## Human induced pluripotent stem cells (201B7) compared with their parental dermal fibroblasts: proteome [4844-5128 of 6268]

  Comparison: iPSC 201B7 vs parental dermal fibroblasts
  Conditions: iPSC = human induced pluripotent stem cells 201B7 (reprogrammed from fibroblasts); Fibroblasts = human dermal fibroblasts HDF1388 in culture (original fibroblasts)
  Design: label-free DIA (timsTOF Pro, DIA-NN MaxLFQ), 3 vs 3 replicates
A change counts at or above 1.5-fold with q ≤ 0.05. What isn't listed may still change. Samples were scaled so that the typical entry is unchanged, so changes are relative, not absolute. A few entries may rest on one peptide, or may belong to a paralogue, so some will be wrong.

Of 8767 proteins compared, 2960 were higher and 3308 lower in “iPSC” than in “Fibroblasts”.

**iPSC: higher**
  IMPDH2 Inosine-5'-monophosphate dehydrogenase 2	2x, 3/3 agree
  SMC5 Structural maintenance of chromosomes protein 5	2x, 3/3 agree
  TEFM Transcription elongation factor, mitochondrial	2x, 3/3 agree
  BRWD1 Bromodomain and WD repeat-containing protein 1	2x, 2/2 agree
  PMPCB Mitochondrial-processing peptidase subunit beta	2x, 3/3 agree
  TRMT112 Multifunctional methyltransferase subunit TRM112-like protein	2x, 3/3 agree
  THRAP3 Thyroid hormone receptor-associated protein 3	2x, 3/3 agree
  TOM1 Target of Myb1 membrane trafficking protein	2x, 3/3 agree
  POLI DNA polymerase iota	2x, 3/3 agree
  TARS2 Threonine--tRNA ligase, mitochondrial	2x, 3/3 agree
  SF3B4 Splicing factor 3B subunit 4	2x, 3/3 agree
  TOMM40 Mitochondrial import receptor subunit TOM40 homolog	2x, 3/3 agree
  INTS7 Integrator complex subunit 7	2x, 3/3 agree
  PLEKHA5 Pleckstrin homology domain-containing family A member 5	2x, 3/3 agree
  GPN3 GPN-loop GTPase 3	2x, 3/3 agree
  RGPD5 RANBP2-like and GRIP domain-containing protein 5/6	2x, 3/3 agree
  RBM42 RNA-binding protein 42	2x, 3/3 agree
  DDX17 Probable ATP-dependent RNA helicase DDX17	2x, 3/3 agree
  SNRPD1 Small nuclear ribonucleoprotein Sm D1	2x, 3/3 agree
  ARL2 ADP-ribosylation factor-like protein 2	2x, 3/3 agree
  GAB1 GRB2-associated-binding protein 1	2x, 3/3 agree
  MRPS27 Small ribosomal subunit protein mS27	2x, 3/3 agree
  BRAF Serine/threonine-protein kinase B-raf	2x, 3/3 agree
  GMEB2 Glucocorticoid modulatory element-binding protein 2	2x, 3/3 agree
  VMP1 Vacuole membrane protein 1	2x, 3/3 agree
  ACTR6 Actin-related protein 6	2x, 3/3 agree
  MID1 E3 ubiquitin-protein ligase Midline-1	2x, 3/3 agree
  PSMD10 26S proteasome non-ATPase regulatory subunit 10	2x, 3/3 agree
  MRPL38 Large ribosomal subunit protein mL38	2x, 3/3 agree
  TMPO Lamina-associated polypeptide 2, isoforms beta/gamma	2x, 3/3 agree
  KDM8 Bifunctional peptidase and arginyl-hydroxylase JMJD5	2x, 3/3 agree
  GTF2F1 General transcription factor IIF subunit 1	2x, 3/3 agree
  CSTF2T Cleavage stimulation factor subunit 2 tau variant	2x, 3/3 agree
  APLF Aprataxin and PNK-like factor	2x, 3/3 agree
  MED15 Mediator of RNA polymerase II transcription subunit 15	2x, 3/3 agree
  KIF15 Kinesin-like protein KIF15	2x, 3/3 agree
  FOXJ3 Forkhead box protein J3	2x, 3/3 agree
  TRPT1 tRNA 2'-phosphotransferase 1	2x, 3/3 agree
  HAUS1 HAUS augmin-like complex subunit 1	2x, 3/3 agree
  TMEM128 Transmembrane protein 128	2x, 3/3 agree
  APOBEC3F DNA dC->dU-editing enzyme APOBEC-3F	2x, 3/3 agree
  CAAP1 Caspase activity and apoptosis inhibitor 1	2x, 3/3 agree
  GHITM Growth hormone-inducible transmembrane protein	2x, 3/3 agree
  CDKN2AIP CDKN2A-interacting protein	2x, 3/3 agree
  ILKAP Integrin-linked kinase-associated serine/threonine phosphatase 2C	2x, 3/3 agree
  MANBA Beta-mannosidase	1.9x, 3/3 agree
  HMGA2 High mobility group protein HMGI-C	1.9x, 3/3 agree
  CUL1 Cullin-1	1.9x, 3/3 agree
  TAF3 Transcription initiation factor TFIID subunit 3	1.9x, 3/3 agree
  WRAP73 WD repeat-containing protein WRAP73	1.9x, 3/3 agree
  RPS25 Small ribosomal subunit protein eS25	1.9x, 3/3 agree
  ZNF428 Zinc finger protein 428	1.9x, 3/3 agree
  DNAJC8 DnaJ homolog subfamily C member 8	1.9x, 3/3 agree
  TRMT5 tRNA (guanine(37)-N(1))-methyltransferase	1.9x, 3/3 agree
  EBP 3-beta-hydroxysteroid-Delta(8),Delta(7)-isomerase	1.9x, 3/3 agree
  AKAP13 A-kinase anchor protein 13	1.9x, 3/3 agree
  TTC1 Tetratricopeptide repeat protein 1	1.9x, 3/3 agree
  FGF2 Fibroblast growth factor 2	1.9x, 3/3 agree
  RHBDD3 Rhomboid domain-containing protein 3	1.9x, 3/3 agree
  GGA3 ADP-ribosylation factor-binding protein GGA3	1.9x, 3/3 agree
  PNISR Arginine/serine-rich protein PNISR	1.9x, 3/3 agree
  HSD17B7 3-keto-steroid reductase/17-beta-hydroxysteroid dehydrogenase 7	1.9x, 3/3 agree
  RTF1 RNA polymerase-associated protein RTF1 homolog	1.9x, 3/3 agree
  FXN Frataxin, mitochondrial	1.9x, 3/3 agree
  CBX3 Chromobox protein homolog 3	1.9x, 3/3 agree
  PHF12 PHD finger protein 12	1.9x, 3/3 agree
  SLIRP SRA stem-loop-interacting RNA-binding protein, mitochondrial	1.9x, 3/3 agree
  LYN Tyrosine-protein kinase Lyn	1.9x, 3/3 agree
  SHPK Sedoheptulokinase	1.9x, 3/3 agree
  FAM136A Protein FAM136A	1.9x, 3/3 agree
  CRIP1 Cysteine-rich protein 1	1.9x, 2/2 agree
  PUS7L Pseudouridylate synthase PUS7L	1.9x, 3/3 agree
  COPS7B COP9 signalosome complex subunit 7b	1.9x, 3/3 agree
  UMPS Uridine 5'-monophosphate synthase	1.9x, 3/3 agree
  RAP1GAP Rap1 GTPase-activating protein 1	1.9x, 3/3 agree
  SUPT6H Transcription elongation factor SPT6	1.9x, 3/3 agree
  AK2 Adenylate kinase 2, mitochondrial	1.9x, 3/3 agree
  DDI2 Protein DDI1 homolog 2	1.9x, 3/3 agree
  ZBTB21 Zinc finger and BTB domain-containing protein 21	1.9x, 3/3 agree
  GPRASP2 G-protein coupled receptor-associated sorting protein 2	1.9x, 3/3 agree
  PSME4 Proteasome activator complex subunit 4	1.9x, 3/3 agree
  RPF1 Ribosome production factor 1	1.9x, 3/3 agree
  RMND5A E3 ubiquitin-protein transferase RMND5A	1.9x, 3/3 agree
  NUP107 Nuclear pore complex protein Nup107	1.9x, 3/3 agree
  TECR Very-long-chain enoyl-CoA reductase	1.9x, 3/3 agree
  MARS1 Methionine--tRNA ligase, cytoplasmic	1.9x, 3/3 agree
  DPYSL3 Dihydropyrimidinase-related protein 3	1.9x, 3/3 agree
  SMC4 Structural maintenance of chromosomes protein 4	1.9x, 3/3 agree
  TSEN15 tRNA-splicing endonuclease subunit Sen15	1.9x, 3/3 agree
  CCNH Cyclin-H	1.9x, 3/3 agree
  COL6A6 Collagen alpha-6(VI) chain	1.9x, 3/3 agree
  SF3A1 Splicing factor 3A subunit 1	1.9x, 3/3 agree
  BRD9 Bromodomain-containing protein 9	1.9x, 3/3 agree
  NABP2 SOSS complex subunit B1	1.9x, 3/3 agree
  ILF2 Interleukin enhancer-binding factor 2	1.9x, 3/3 agree
  ITPA Inosine triphosphate pyrophosphatase	1.9x, 3/3 agree
  FAM118B Protein FAM118B	1.9x, 3/3 agree
  EIF3E Eukaryotic translation initiation factor 3 subunit E	1.9x, 3/3 agree
  MRPL37 Large ribosomal subunit protein mL37	1.9x, 3/3 agree
  KPNA6 Importin subunit alpha-7	1.9x, 3/3 agree
  MED19 Mediator of RNA polymerase II transcription subunit 19	1.9x, 3/3 agree
  SRP9 Signal recognition particle 9 kDa protein	1.9x, 3/3 agree
  TOMM22 Mitochondrial import receptor subunit TOM22 homolog	1.9x, 3/3 agree
  XPO1 Exportin-1	1.9x, 3/3 agree
  C19orf53 Leydig cell tumor 10 kDa protein homolog	1.9x, 3/3 agree
  DIAPH3 Protein diaphanous homolog 3	1.9x, 3/3 agree
  POLDIP2 Polymerase delta-interacting protein 2	1.9x, 3/3 agree
  POMK Protein O-mannose kinase	1.9x, 3/3 agree
  NAA16 N-alpha-acetyltransferase 16, NatA auxiliary subunit	1.9x, 3/3 agree
  NSUN4 5-cytosine rRNA methyltransferase NSUN4	1.9x, 3/3 agree
  COA7 Cytochrome c oxidase assembly factor 7	1.9x, 3/3 agree
  EIF4E2 Eukaryotic translation initiation factor 4E type 2	1.9x, 3/3 agree
  PGGHG Protein-glucosylgalactosylhydroxylysine glucosidase	1.9x, 3/3 agree
  ADSL Adenylosuccinate lyase	1.9x, 3/3 agree
  RNPS1 RNA-binding protein with serine-rich domain 1	1.9x, 3/3 agree
  MED17 Mediator of RNA polymerase II transcription subunit 17	1.9x, 3/3 agree
  ZC3H11A Zinc finger CCCH domain-containing protein 11A	1.9x, 3/3 agree
  KLHDC4 Kelch domain-containing protein 4	1.9x, 3/3 agree
  PALS2 Protein PALS2	1.9x, 3/3 agree
  MRPL11 Large ribosomal subunit protein uL11m	1.9x, 3/3 agree
  FBXW11 F-box/WD repeat-containing protein 11	1.9x, 3/3 agree
  ZC3H13 Zinc finger CCCH domain-containing protein 13	1.9x, 3/3 agree
  SLC25A4 ADP/ATP translocase 1	1.9x, 3/3 agree
  BCLAF1 Bcl-2-associated transcription factor 1	1.9x, 3/3 agree
  ERAL1 GTPase Era, mitochondrial	1.9x, 3/3 agree
  RPP14 Ribonuclease P protein subunit p14	1.9x, 3/3 agree
  NCL Nucleolin	1.9x, 3/3 agree
  GPKOW G-patch domain and KOW motifs-containing protein	1.9x, 3/3 agree
  UCK1 Uridine-cytidine kinase 1	1.9x, 3/3 agree
  EPB41L2 Band 4.1-like protein 2	1.9x, 3/3 agree
  HNRNPH3 Heterogeneous nuclear ribonucleoprotein H3	1.9x, 3/3 agree
  FPGS Folylpolyglutamate synthase, mitochondrial	1.9x, 3/3 agree
  BLTP3A Bridge-like lipid transfer protein family member 3A	1.9x, 3/3 agree
  ROGDI Protein rogdi homolog	1.9x, 3/3 agree
  WAC WW domain-containing adapter protein with coiled-coil	1.9x, 3/3 agree
  PEX13 Peroxisomal membrane protein PEX13	1.9x, 3/3 agree
  NUP54 Nucleoporin p54	1.9x, 3/3 agree
  CSTF1 Cleavage stimulation factor subunit 1	1.9x, 3/3 agree
  LSM4 U6 snRNA-associated Sm-like protein LSm4	1.9x, 3/3 agree
  MIOS GATOR2 complex protein MIOS	1.9x, 3/3 agree
  ANAPC1 Anaphase-promoting complex subunit 1	1.9x, 3/3 agree
  AAR2 Protein AAR2 homolog	1.9x, 3/3 agree
  DAAM1 Disheveled-associated activator of morphogenesis 1	1.9x, 3/3 agree

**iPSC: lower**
  LZTR1 Leucine-zipper-like transcriptional regulator 1	2.2x, 3/3 agree
  PNPO Pyridoxine-5'-phosphate oxidase	2.2x, 3/3 agree
  YIPF2 Protein YIPF2	2.2x, 3/3 agree
  CDR2L Cerebellar degeneration-related protein 2-like	2.2x, 3/3 agree
  RAB33A Ras-related protein Rab-33A	2.2x, 3/3 agree
  ANKRD30A Ankyrin repeat domain-containing protein 30A	2.2x, 3/3 agree
  PLIN2 Perilipin-2	2.2x, 3/3 agree
  M6PR Cation-dependent mannose-6-phosphate receptor	2.2x, 3/3 agree
  RNF135 E3 ubiquitin-protein ligase RNF135	2.2x, 3/3 agree
  UBAP2L Ubiquitin-associated protein 2-like	2.2x, 3/3 agree
  RFLNB Refilin-B	2.2x, 3/3 agree
  TADA2B Transcriptional adapter 2-beta	2.2x, 3/3 agree
  AMACR Alpha-methylacyl-CoA racemase	2.2x, 3/3 agree
  BSG Basigin	2.2x, 3/3 agree
  PBXIP1 Pre-B-cell leukemia transcription factor-interacting protein 1	2.2x, 3/3 agree
  SECISBP2L Selenocysteine insertion sequence-binding protein 2-like	2.1x, 3/3 agree
  VAMP4 Vesicle-associated membrane protein 4	2.1x, 3/3 agree
  CXCL12 Stromal cell-derived factor 1	2.1x, 3/3 agree
  TSC1 Hamartin	2.1x, 3/3 agree
  JAM3 Junctional adhesion molecule C	2.1x, 3/3 agree
  RALGPS2 Ras-specific guanine nucleotide-releasing factor RalGPS2	2.1x, 3/3 agree
  DOP1B Protein DOP1B	2.1x, 3/3 agree
  GARS1 Glycine--tRNA ligase	2.1x, 3/3 agree
  MOCOS Molybdenum cofactor sulfurase	2.1x, 3/3 agree
  DENND10 DENN domain-containing protein 10	2.1x, 3/3 agree
  WASHC5 WASH complex subunit 5	2.1x, 3/3 agree
  PGM2 Phosphopentomutase	2.1x, 3/3 agree
  SH3BP4 SH3 domain-binding protein 4	2.1x, 3/3 agree
  ACTG1 Actin, cytoplasmic 2	2.1x, 3/3 agree
  SHOC2 Leucine-rich repeat protein SHOC-2	2.1x, 3/3 agree
  CBR1 Carbonyl reductase [NADPH] 1	2.1x, 3/3 agree
  TMED9 Transmembrane emp24 domain-containing protein 9	2.1x, 3/3 agree
  KCTD10 BTB/POZ domain-containing adapter for CUL3-mediated RhoA degradation protein 3	2.1x, 3/3 agree
  SLC46A1 Proton-coupled folate transporter	2.1x, 2/2 agree
  CYFIP1 Cytoplasmic FMR1-interacting protein 1	2.1x, 3/3 agree
  HDDC3 Guanosine-3',5'-bis(diphosphate) 3'-pyrophosphohydrolase MESH1	2.1x, 3/3 agree
  HDGFL2 Hepatoma-derived growth factor-related protein 2	2.1x, 3/3 agree
  CALR Calreticulin	2.1x, 3/3 agree
  CLDND1 Claudin domain-containing protein 1	2.1x, 3/3 agree
  DCTN6 Dynactin subunit 6	2.1x, 3/3 agree
  CAMKK2 Calcium/calmodulin-dependent protein kinase kinase 2	2.1x, 3/3 agree
  STK11IP Serine/threonine-protein kinase 11-interacting protein	2.1x, 3/3 agree
  BAIAP2 BAR/IMD domain-containing adapter protein 2	2.1x, 3/3 agree
  TANC1 Protein TANC1	2.1x, 3/3 agree
  TSC22D1 TSC22 domain family protein 1	2.1x, 3/3 agree
  MYH9 Myosin-9	2.1x, 3/3 agree
  DIP2B Disco-interacting protein 2 homolog B	2.1x, 3/3 agree
  ARPC4 Actin-related protein 2/3 complex subunit 4	2.1x, 3/3 agree
  IKBKB Inhibitor of nuclear factor kappa-B kinase subunit beta	2.1x, 3/3 agree
  EPS15 Epidermal growth factor receptor substrate 15	2.1x, 3/3 agree
  TGFB1 Transforming growth factor beta-1 proprotein	2.1x, 3/3 agree
  DNAJB11 DnaJ homolog subfamily B member 11	2.1x, 3/3 agree
  MGAT2 Alpha-1,6-mannosyl-glycoprotein 2-beta-N-acetylglucosaminyltransferase	2.1x, 3/3 agree
  B4GALT1 Beta-1,4-galactosyltransferase 1	2.1x, 3/3 agree
  PRKACB cAMP-dependent protein kinase catalytic subunit beta	2.1x, 3/3 agree
  SCAMP2 Secretory carrier-associated membrane protein 2	2.1x, 3/3 agree
  CCDC32 Coiled-coil domain-containing protein 32	2.1x, 3/3 agree
  DERL2 Derlin-2	2.1x, 3/3 agree
  PIGO GPI ethanolamine phosphate transferase 3, catalytic subunit	2.1x, 3/3 agree
  MAPK3 Mitogen-activated protein kinase 3	2.1x, 3/3 agree
  SLC39A7 Zinc transporter SLC39A7	2.1x, 3/3 agree
  TRAPPC10 Trafficking protein particle complex subunit 10	2.1x, 3/3 agree
  HAGH Hydroxyacylglutathione hydrolase, mitochondrial	2.1x, 3/3 agree
  ARL6 ADP-ribosylation factor-like protein 6	2.1x, 3/3 agree
  ROCK1 Rho-associated protein kinase 1	2.1x, 3/3 agree
  RAB11FIP3 Rab11 family-interacting protein 3	2.1x, 3/3 agree
  COG5 Conserved oligomeric Golgi complex subunit 5	2.1x, 3/3 agree
  MSI1 RNA-binding protein Musashi homolog 1	2.1x, 3/3 agree
  SLC35A1 CMP-sialic acid transporter	2.1x, 3/3 agree
  ACBD5 Acyl-CoA-binding domain-containing protein 5	2.1x, 3/3 agree
  SPTBN1 Spectrin beta chain, non-erythrocytic 1	2.1x, 3/3 agree
  ARHGEF11 Rho guanine nucleotide exchange factor 11	2.1x, 2/2 agree
  EHD4 EH domain-containing protein 4	2.1x, 3/3 agree
  VPS35 Vacuolar protein sorting-associated protein 35	2.1x, 3/3 agree
  DOCK7 Dedicator of cytokinesis protein 7	2.1x, 3/3 agree
  SUMO3 Small ubiquitin-related modifier 3	2.1x, 3/3 agree
  CPNE1 Copine-1	2.1x, 3/3 agree
  PTGR1 Prostaglandin reductase 1	2.1x, 3/3 agree
  UBR3 E3 ubiquitin-protein ligase UBR3	2.1x, 3/3 agree
  MTFR1L Mitochondrial fission regulator 1-like	2.1x, 3/3 agree
  TCEAL9 Transcription elongation factor A protein-like 9	2.1x, 3/3 agree
  SNX17 Sorting nexin-17	2.1x, 3/3 agree
  RBMS1 RNA-binding motif, single-stranded-interacting protein 1	2.1x, 3/3 agree
  VPS18 Vacuolar protein sorting-associated protein 18 homolog	2.1x, 3/3 agree
  ATG4A Cysteine protease ATG4A	2.1x, 2/2 agree
  NAP1L5 Nucleosome assembly protein 1-like 5	2.1x, 3/3 agree
  SEC22A Vesicle-trafficking protein SEC22a	2.1x, 3/3 agree
  BORCS5 BLOC-1-related complex subunit 5	2.1x, 3/3 agree
  POM121 Nuclear envelope pore membrane protein POM 121	2.1x, 3/3 agree
  NAA80 N-alpha-acetyltransferase 80	2.1x, 3/3 agree
  PYCARD Apoptosis-associated speck-like protein containing a CARD	2.1x, 3/3 agree
  TBC1D10B TBC1 domain family member 10B	2.1x, 3/3 agree
  AP3M1 AP-3 complex subunit mu-1	2.1x, 3/3 agree
  KIF5B Kinesin-1 heavy chain	2.1x, 3/3 agree
  DCTN4 Dynactin subunit 4	2.1x, 3/3 agree
  SEC24B Protein transport protein Sec24B	2.1x, 3/3 agree
  NCSTN Nicastrin	2.1x, 3/3 agree
  FBLIM1 Filamin-binding LIM protein 1	2.1x, 3/3 agree
  HAUS8 HAUS augmin-like complex subunit 8	2.1x, 3/3 agree
  MAP1LC3A Microtubule-associated protein 1 light chain 3 alpha	2.1x, 3/3 agree
  PRKAG1 5'-AMP-activated protein kinase subunit gamma-1	2.1x, 3/3 agree
  TBCC Tubulin-specific chaperone C	2.1x, 3/3 agree
  NFKB2 Nuclear factor NF-kappa-B p100 subunit	2.1x, 3/3 agree
  WDR81 WD repeat-containing protein 81	2.1x, 3/3 agree
  MAP3K2 Mitogen-activated protein kinase kinase kinase 2	2.1x, 3/3 agree
  ATP5MG ATP synthase F(0) complex subunit g, mitochondrial	2.1x, 3/3 agree
  WDR13 WD repeat-containing protein 13	2.1x, 3/3 agree
  MAPKAPK2 MAP kinase-activated protein kinase 2	2.1x, 3/3 agree
  COPS7A COP9 signalosome complex subunit 7a	2.1x, 3/3 agree
  ITCH E3 ubiquitin-protein ligase Itchy homolog	2.1x, 3/3 agree
  BASP1 Brain acid soluble protein 1	2.1x, 3/3 agree
  CPNE3 Copine-3	2.1x, 3/3 agree
  CCN2 CCN family member 2	2.1x, 3/3 agree
  TSPYL5 Testis-specific Y-encoded-like protein 5	2.1x, 3/3 agree
  GBF1 Golgi-specific brefeldin A-resistance guanine nucleotide exchange factor 1	2.1x, 3/3 agree
  SEC16A Protein transport protein Sec16A	2.1x, 3/3 agree
  PSMD5 26S proteasome non-ATPase regulatory subunit 5	2x, 3/3 agree
  DDRGK1 DDRGK domain-containing protein 1	2x, 3/3 agree
  RAB24 Ras-related protein Rab-24	2x, 3/3 agree
  ALDH9A1 4-trimethylaminobutyraldehyde dehydrogenase	2x, 3/3 agree
  RPL36A Large ribosomal subunit protein eL42	2x, 3/3 agree
  DCTN5 Dynactin subunit 5	2x, 3/3 agree
  NDUFB4 NADH dehydrogenase [ubiquinone] 1 beta subcomplex subunit 4	2x, 3/3 agree
  ERLIN2 Erlin-2	2x, 3/3 agree
  SRRD SRR1-like protein	2x, 3/3 agree
  MYL6 Myosin light polypeptide 6	2x, 3/3 agree
  FBXO17 F-box only protein 17	2x, 3/3 agree
  WASHC2C WASH complex subunit 2C	2x, 3/3 agree
  BPNT2 Golgi-resident adenosine 3',5'-bisphosphate 3'-phosphatase	2x, 3/3 agree
  FAHD1 Oxaloacetate tautomerase FAHD1, mitochondrial	2x, 3/3 agree
  ADAM17 Disintegrin and metalloproteinase domain-containing protein 17	2x, 3/3 agree
  TTL Tubulin--tyrosine ligase	2x, 3/3 agree
  LHFPL2 LHFPL tetraspan subfamily member 2 protein	2x, 3/3 agree
  POFUT1 GDP-fucose protein O-fucosyltransferase 1	2x, 3/3 agree
  TMT1A Thiol S-methyltransferase TMT1A	2x, 3/3 agree
  NAPA Alpha-soluble NSF attachment protein	2x, 3/3 agree
  ADPRS ADP-ribosylhydrolase ARH3	2x, 3/3 agree
  STK24 Serine/threonine-protein kinase 24	2x, 3/3 agree
  AKTIP AKT-interacting protein	2x, 3/3 agree
  UFL1 E3 UFM1-protein ligase 1	2x, 3/3 agree
  EXOC1 Exocyst complex component 1	2x, 3/3 agree
  CLCN3 H(+)/Cl(-) exchange transporter 3	2x, 3/3 agree